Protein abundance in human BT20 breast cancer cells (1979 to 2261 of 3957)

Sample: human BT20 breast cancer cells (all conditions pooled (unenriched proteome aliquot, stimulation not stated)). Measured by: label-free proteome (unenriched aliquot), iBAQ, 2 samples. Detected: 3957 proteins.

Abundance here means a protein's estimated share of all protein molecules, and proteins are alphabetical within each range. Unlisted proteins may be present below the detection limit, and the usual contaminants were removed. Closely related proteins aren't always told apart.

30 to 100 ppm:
ATP-binding cassette sub-family F member 3 (ABCF3); Acyl-CoA-binding domain-containing protein 7 (ACBD7); A-kinase anchor protein 10, mitochondrial (AKAP10); GDP-Man:Man(3)GlcNAc(2)-PP-Dol alpha-1,2-mannosyltransferase (ALG11); Annexin A6 (ANXA6); AP-3 complex subunit sigma-1 (AP3S1); ADP-ribosylation factor-like protein 6-interacting protein 4 (ARL6IP4); Autophagy protein 5 (ATG5); Branched-chain alpha-ketoacid dehydrogenase kinase (BCKDK); Dehydrogenase/reductase SDR family member 6 (BDH2); Ribosome biogenesis protein BRX1 homolog (BRIX1); Peripheral plasma membrane protein CASK (CASK); Cell division cycle and apoptosis regulator protein 1 (CCAR1); Protein CIP2A (CIP2A); CCR4-NOT transcription complex subunit 3 (CNOT3).
Coatomer subunit gamma-2 (COPG2); Protein CREG1 (CREG1); Cartilage-associated protein (CRTAP); C-terminal-binding protein 2 (CTBP2); Endothelin-converting enzyme 1 (ECE1); Selenocysteine-specific elongation factor (EEFSEC); FK506-binding protein 15 (FKBP15); Ferritin heavy chain (FTH1); Glutamine--fructose-6-phosphate aminotransferase [isomerizing] 2 (GFPT2); Vitamin K-dependent gamma-carboxylase (GGCX); Guanine nucleotide-binding protein G(i) subunit alpha-2 (GNAI2); Glycogen [starch] synthase, muscle (GYS1); Heme oxygenase 1 (HMOX1); Peroxisomal multifunctional enzyme type 2 (HSD17B4); Integrin beta-5 (ITGB5).
Lysine-specific histone demethylase 1A (KDM1A); VIP36-like protein (LMAN2L); Lon protease homolog 2, peroxisomal (LONP2); Migration and invasion enhancer 1 (MIEN1); Large ribosomal subunit protein mL44 (MRPL44); Large ribosomal subunit protein mL53 (MRPL53); Small ribosomal subunit protein uS2m (MRPS2); mRNA turnover protein 4 homolog (MRTO4); Nuclear cap-binding protein subunit 2 (NCBP2); 5'-nucleotidase domain-containing protein 1 (NT5DC1); Partitioning defective 6 homolog beta (PARD6B); [Pyruvate dehydrogenase [acetyl-transferring]]-phosphatase 1, mitochondrial (PDP1); Phosphatidylinositol 5-phosphate 4-kinase type-2 alpha (PIP4K2A); Proteasome maturation protein (POMP); Serine/threonine-protein phosphatase 2A 56 kDa regulatory subunit alpha isoform (PPP2R5A).
Focal adhesion kinase 1 (PTK2); Pyrroline-5-carboxylate reductase 2 (PYCR2); Glutamyl-tRNA(Gln) amidotransferase subunit A, mitochondrial (QRSL1); Rab-like protein 6 (RABL6); DNA repair protein RAD50 (RAD50); RNA-binding protein 7 (RBM7); Sorting and assembly machinery component 50 homolog (SAMM50); Secretory carrier-associated membrane protein 2 (SCAMP2); Endophilin-B1 (SH3GLB1); Histone-lysine N-methyltransferase SMYD3 (SMYD3); U2 small nuclear ribonucleoprotein B'' (SNRPB2); Syntaxin-8 (STX8); Transcription factor AP-2-delta (TFAP2D); Thymocyte nuclear protein 1 (THYN1); Transmembrane 9 superfamily member 3 (TM9SF3).
Torsin-1B (TOR1B); Transformer-2 protein homolog alpha (TRA2A); Cdc42-interacting protein 4 (TRIP10); Tumor susceptibility gene 101 protein (TSG101); Thioredoxin domain-containing protein 9 (TXNDC9); Ubiquitin-conjugating enzyme E2 C (UBE2C); Ubiquitin-conjugating enzyme E2 Z (UBE2Z); Actin-binding protein WASF2 (WASF2); WD repeat-containing protein 18 (WDR18); Wolframin (WFS1); YTH domain-containing family protein 3 (YTHDF3).

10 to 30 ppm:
Mth938 domain-containing protein (AAMDC); Acylphosphatase-1 (ACYP1); Disintegrin and metalloproteinase domain-containing protein 10 (ADAM10); Arf-GAP domain and FG repeat-containing protein 1 (AGFG1); Methylmalonate-semialdehyde/malonate-semialdehyde dehydrogenase [acylating], mitochondrial (ALDH6A1); Rabankyrin-5 (ANKFY1); DNA dC->dU-editing enzyme APOBEC-3C (APOBEC3C/APOBEC3F/APOBEC3D); Armadillo repeat-containing protein 1 (ARMC1); Armadillo repeat-containing X-linked protein 3 (ARMCX3); Activating signal cointegrator 1 complex subunit 2 (ASCC2); Ubiquitin-like modifier-activating enzyme ATG7 (ATG7); Endoplasmic reticulum transmembrane helix translocase (ATP13A1); V-type proton ATPase subunit S1 (ATP6AP1); Renin receptor (ATP6AP2); Ataxin-2-like protein (ATXN2L); Adenylyl cyclase-associated protein 2 (CAP2); Calpain-13 (CAPN13); Coiled-coil and C2 domain-containing protein 1A (CC2D1A); Cell division cycle 5-like protein (CDC5L); Phosphatidate cytidylyltransferase 2 (CDS2); Calcium homeostasis endoplasmic reticulum protein (CHERP); Charged multivesicular body protein 2a (CHMP2A); Cyclin-dependent kinases regulatory subunit 2 (CKS2); Putative lipid scramblase CLPTM1 (CLPTM1); Cap-specific mRNA (nucleoside-2'-O-)-methyltransferase 1 (CMTR1); CCR4-NOT transcription complex subunit 1 (CNOT1); CCR4-NOT transcription complex subunit 9 (CNOT9); COMM domain-containing protein 10 (COMMD10); COMM domain-containing protein 4 (COMMD4); Coronin-1C (CORO1C).
Cleavage and polyadenylation specificity factor subunit 7 (CPSF7); Cleavage stimulation factor subunit 2 tau variant (CSTF2T); Catenin alpha-2 (CTNNA2); Cathepsin B (CTSB); Cullin-3 (CUL3); Lipoamide acyltransferase component of branched-chain alpha-keto acid dehydrogenase complex, mitochondrial (DBT); Probable ATP-dependent RNA helicase DDX23 (DDX23); Sphingolipid delta(4)-desaturase DES1 (DEGS1); 7-dehydrocholesterol reductase (DHCR7); Short-chain dehydrogenase/reductase 3 (DHRS3); Disco-interacting protein 2 homolog A (DIP2A); ATP synthase subunit s, mitochondrial (DMAC2L); Dolichyldiphosphatase 1 (DOLPP1); Dihydropyrimidinase-related protein 2 (DPYSL2); Cytoplasmic dynein 1 light intermediate chain 1 (DYNC1LI1); Proteasome adapter and scaffold protein ECM29 (ECPAS); Translation initiation factor eIF2B subunit beta (EIF2B2); Zinc phosphodiesterase ELAC protein 2 (ELAC2); ER membrane protein complex subunit 3 (EMC3); Echinoderm microtubule-associated protein-like 2 (EML2); Epsin-1 (EPN1); Epidermal growth factor receptor substrate 15 (EPS15); Endoplasmic reticulum-Golgi intermediate compartment protein 3 (ERGIC3); Exocyst complex component 3 (EXOC3); Protein FAM98A (FAM98A); F-box/LRR-repeat protein 18 (FBXL18); F-box only protein 3 (FBXO3); Ferrochelatase, mitochondrial (FECH); FH1/FH2 domain-containing protein 1 (FHOD1); Peptidyl-prolyl cis-trans isomerase FKBP8 (FKBP8).
FK506-binding protein-like (FKBPL); FAD synthase (FLAD1); Ketosamine-3-kinase (FN3KRP); Alpha-ketoglutarate-dependent dioxygenase FTO (FTO); Lysosomal alpha-glucosidase (GAA); Glutaryl-CoA dehydrogenase, mitochondrial (GCDH); Glycine N-acyltransferase-like protein 2 (GLYATL2); Mannose-1-phosphate guanylyltransferase catalytic subunit beta (GMPPB); Glutathione peroxidase 1 (GPX1); Glutathione S-transferase Mu 3 (GSTM3); Transcription initiation factor IIA subunit 1 (GTF2A1); HBS1-like protein (HBS1L); Haloacid dehalogenase-like hydrolase domain-containing protein 2 (HDHD2); HEAT repeat-containing protein 3 (HEATR3); HLA class I histocompatibility antigen, B alpha chain (HLA-B); E3 ubiquitin-protein ligase HUWE1 (HUWE1); Isoamyl acetate-hydrolyzing esterase 1 homolog (IAH1); Isocitrate dehydrogenase [NAD] subunit gamma, mitochondrial (IDH3G); Inositol monophosphatase 2 (IMPA2); Interferon regulatory factor 2-binding protein 2 (IRF2BP2); Integrin alpha-2 (ITGA2); Integrin alpha-3 (ITGA3); Integrin alpha-6 (ITGA6); La-related protein 1 (LARP1); La-related protein 7 (LARP7); Lysocardiolipin acyltransferase 1 (LCLAT1); Inner nuclear membrane protein Man1 (LEMD3); DNA ligase 1 (LIG1); Lysophosphatidylcholine acyltransferase 2 (LPCAT2); Lipoma-preferred partner (LPP).
Protein LSM14 homolog A (LSM14A); LYR motif-containing protein 4 (LYRM4); Endoplasmic reticulum mannosyl-oligosaccharide 1,2-alpha-mannosidase (MAN1B1); Lysosomal alpha-mannosidase (MAN2B1); Dual specificity mitogen-activated protein kinase kinase 3 (MAP2K3); Microtubule-associated protein 4 (MAP4); MAP7 domain-containing protein 3 (MAP7D3); NAD-dependent malic enzyme, mitochondrial (ME2); Protein MEMO1 (MEMO1); Mannose-6-phosphate isomerase (MPI); Large ribosomal subunit protein uL16m (MRPL16); Small ribosomal subunit protein uS11m (MRPS11); DNA mismatch repair protein Msh6 (MSH6); Metaxin-1 (MTX1); Metaxin-2 (MTX2); Myosin-14 (MYH14); Myoferlin (MYOF); Alpha-N-acetylgalactosaminidase (NAGA); Condensin complex subunit 3 (NCAPG); Negative elongation factor B (NELFB); Negative elongation factor C/D (NELFCD); Cysteine desulfurase (NFS1); Nuclear transcription factor Y subunit alpha (NFYA); Cytosolic purine 5'-nucleotidase (NT5C2); NudC domain-containing protein 1 (NUDCD1); Nuclear pore membrane glycoprotein 210 (NUP210); tRNA N6-adenosine threonylcarbamoyltransferase (OSGEP); Phosphofurin acidic cluster sorting protein 1 (PACS1); Alpha-parvin (PARVA); Protein pelota homolog (PELO).
Phosphoribosylformylglycinamidine synthase (PFAS); Serine/threonine-protein phosphatase PGAM5, mitochondrial (PGAM5); Phospholipase A-2-activating protein (PLAA); Pyridoxal phosphate homeostasis protein (PLPBP); Polymerase delta-interacting protein 2 (POLDIP2); Peptidyl-prolyl cis-trans isomerase H (PPIH); Protein phosphatase 1B (PPM1B); Serine/threonine-protein phosphatase PP1-gamma catalytic subunit (PPP1CC); Protein phosphatase inhibitor 2 (PPP1R2/PPP1R2B); Guanine nucleotide-exchange factor SEC12 (PREB); 5'-AMP-activated protein kinase catalytic subunit alpha-1 (PRKAA1); cAMP-dependent protein kinase catalytic subunit beta (PRKACB); 5'-AMP-activated protein kinase subunit gamma-1 (PRKAG1); U4/U6 small nuclear ribonucleoprotein Prp4 (PRPF4); 26S proteasome non-ATPase regulatory subunit 10 (PSMD10); Inactive tyrosine-protein kinase 7 (PTK7); Receptor-type tyrosine-protein phosphatase F (PTPRF); Pseudouridylate synthase 7 homolog (PUS7); Glycogen phosphorylase, brain form (PYGB); Rab3 GTPase-activating protein non-catalytic subunit (RAB3GAP2); Ras-related protein Rab-43 (RAB43); Double-strand-break repair protein rad21 homolog (RAD21); Ran-binding protein 3 (RANBP3); Ras-related protein Rap-1A (RAP1A); RNA-binding protein 25 (RBM25); RNA-binding motif, single-stranded-interacting protein 2 (RBMS2); Reticulophagy regulator 3 (RETREG3); Replication factor C subunit 4 (RFC4); 2-iminobutanoate/2-iminopropanoate deaminase (RIDA); RAB7A-interacting MON1-CCZ1 complex subunit 1 (RIMOC1).
E3 ubiquitin-protein transferase RMND5A (RMND5A); RWD domain-containing protein 1 (RWDD1); Serine--tRNA ligase, mitochondrial (SARS2); SEC14-like protein 2 (SEC14L2); SEC23-interacting protein (SEC23IP); Protein transport protein Sec24A (SEC24A); Protein transport protein Sec24D (SEC24D); Protein transport protein Sec61 subunit alpha isoform 2 (SEC61A2/SEC61A1); Sedoheptulokinase (SHPK); Shootin-1 (SHTN1); Electrogenic aspartate/glutamate antiporter SLC25A12, mitochondrial (SLC25A12); Choline transporter-like protein 1 (SLC44A1); Mothers against decapentaplegic homolog 2 (SMAD2); WD40 repeat-containing protein SMU1 (SMU1); Vacuolar-sorting protein SNF8 (SNF8); Sorting nexin-27 (SNX27); Kinetochore protein Spc25 (SPC25); SPRY domain-containing protein 7 (SPRYD7); Serine palmitoyltransferase 1 (SPTLC1); Splicing regulatory glutamine/lysine-rich protein 1 (SREK1); Serine/arginine repetitive matrix protein 1 (SRRM1); Protein phosphatase Slingshot homolog 3 (SSH3); Microtubule nucleation factor SSNA1 (SSNA1); Serine/threonine-protein kinase 38 (STK38); Syntaxin-12 (STX12); Syntaxin-5 (STX5); Syntaxin-6 (STX6); Sulfotransferase 1A4 (SULT1A4/SULT1A3); Switch-associated protein 70 (SWAP70); Translational activator of cytochrome c oxidase 1 (TACO1).
TATA-binding protein-associated factor 2N (TAF15); Tapasin (TAPBP); TBC1 domain family member 15 (TBC1D15); TBC1 domain family member 17 (TBC1D17); Dimethyladenosine transferase 2, mitochondrial (TFB2M); THO complex subunit 6 (THOC6); THUMP domain-containing protein 1 (THUMPD1); tRNA (guanine(6)-N(2))-methyltransferase THUMP3 (THUMPD3); Mitochondrial import inner membrane translocase subunit Tim9 (TIMM9); Complex I assembly factor TIMMDC1, mitochondrial (TIMMDC1); Tight junction protein 2 (TJP2); Thymidine kinase, cytosolic (TK1); Transducin-like enhancer protein 3 (TLE3); Target of Myb1 membrane trafficking protein (TOM1); TOM1-like protein 2 (TOM1L2); Mitochondrial import receptor subunit TOM5 homolog (TOMM5); Trafficking protein particle complex subunit 1 (TRAPPC1); Trafficking protein particle complex subunit 4 (TRAPPC4); Tetratricopeptide repeat protein 1 (TTC1); Tubulin gamma-1 chain (TUBG1/TUBG2); Ubiquitin-conjugating enzyme E2 S (UBE2S); Ubiquitin domain-containing protein UBFD1 (UBFD1); Ubiquilin-4 (UBQLN4); Ufm1-specific protease 2 (UFSP2); Ubiquinol-cytochrome c reductase complex assembly factor 2 (UQCC2); Ubiquitin carboxyl-terminal hydrolase 39 (USP39); Vacuolar protein-sorting-associated protein 36 (VPS36); von Willebrand factor A domain-containing protein 5A (VWA5A); WD repeat-containing protein 44 (WDR44); ATP-dependent zinc metalloprotease YME1L1 (YME1L1).
Zinc finger CCCH-type antiviral protein 1 (ZC3HAV1); Centromere/kinetochore protein zw10 homolog (ZW10).